**Ndn, Necdin, Mus musculus [P25233]**

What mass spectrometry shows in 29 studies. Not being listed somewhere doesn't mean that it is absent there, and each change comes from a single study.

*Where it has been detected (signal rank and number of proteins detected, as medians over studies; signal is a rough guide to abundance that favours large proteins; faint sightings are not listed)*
  primary neurons	#1800 of 9200 (1 study)
  neuroblastoma tumor	#2100 of 8200 (2 studies, 1100 to 3100)
  dorsal root ganglion	#3000 of 8800 (2 studies, 1800 to 4300)
  gastruloids	#2300 of 4400 (1 study)
  cortical neurons	#3500 of 8600 (1 study)
  embryo head	#3300 of 7400 (1 study)
  skeletal muscle	#3800 of 7500 (2 studies, 3200 to 4400)
  embryonic fibroblasts	#3900 of 7700 (2 studies, 3800 to 3900)
  primary myoblasts	#3400 of 6000 (1 study)
  podocytes	#3900 of 7400 (1 study)
  head	#3800 of 5800 (1 study)
  cardiac outflow tract	#4000 of 6200 (1 study)
  hippocampal neurons	#4500 of 7300 (2 studies, 4000 to 5000)
  hypothalamus	#4300 of 6700 (2 studies, 3800 to 4900)
  somites	#4600 of 7500 (1 study)
  brain	#4800 of 8100 (4 studies, 3400 to 5900)
  striatum	#5300 of 8800 (1 study)
  hippocampus	#4900 of 7500 (2 studies, 4700 to 5000)
  posterior presomitic mesoderm	#5000 of 7400 (1 study)
  anterior presomitic mesoderm	#5200 of 7500 (1 study)

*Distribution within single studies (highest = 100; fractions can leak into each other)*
  dorsal root ganglion 100, dorsal spinal cord 9
  fractions of neural stem cells: cytosol 100, whole 60, nucleus 36

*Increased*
  mouse embryonic stem cell-derived gastruloids | 96 h vs 0 h | quantified only in 96 h (n=3)
  mouse embryonic stem cell-derived gastruloids | 120 h vs 0 h | quantified only in 120 h (n=3)

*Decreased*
  brain of C57BL/6J mice | 4 weeks vs 1 week of age | 2.1x (n=9)
  neocortex lysate of CD-1 mice | E15.5 vs E14 | 1.6x (n=3)

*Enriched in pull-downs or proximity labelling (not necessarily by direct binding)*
  biotin-phenol proximity-labeled streptavidin pull-downs from AAV-infected primary mouse cortical neurons | APEX2-CDK3 proximity labeling vs control AAV | 3.3x (n=3)

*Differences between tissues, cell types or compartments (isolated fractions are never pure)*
  Mus musculus | dorsal spinal cord vs dorsal root ganglia | 11x lower (n=6)
  FACS-sorted cells from mouse embryonic stem cell-derived gastruloids | BFP-positive vs reporter-negative cells | quantified only in Rest (n=3)
  mouse neural stem cells | nucleus vs whole cell input | 1.5x lower (n=4)
  mouse neural stem cells | nucleus vs cytosol | 2.6x lower (n=4)